**Peptidyl-prolyl cis-trans isomerase (PPIH), Gallus gallus**

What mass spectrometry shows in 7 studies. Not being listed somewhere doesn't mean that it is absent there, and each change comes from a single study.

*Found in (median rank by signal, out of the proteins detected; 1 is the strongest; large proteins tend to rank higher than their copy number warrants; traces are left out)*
  chondrogenic micromass culture: #670 of 5900 (1 study)
  midbrain: #930 of 5800 (1 study)
  DT40 cells: #1200 of 5100 (2 studies, 1100 to 1400)
  brain: #2000 of 6300 (1 study)
  bursa of Fabricius (Gallus gallus with Reticuloendotheliosis virus): #2600 of 5600 (1 study)
  liver: #3000 of 5300 (1 study)

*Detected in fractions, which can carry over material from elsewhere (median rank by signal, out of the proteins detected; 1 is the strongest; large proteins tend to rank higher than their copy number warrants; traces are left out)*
  DT40 cells, chromatin: #1400 of 5700 (1 study)

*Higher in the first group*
  day 6 vs day 1 of chondrogenic culture [chondrogenic micromass cultures from chicken embryonic limb bud chondroprogenitor cells]: 1.5-fold (n=3)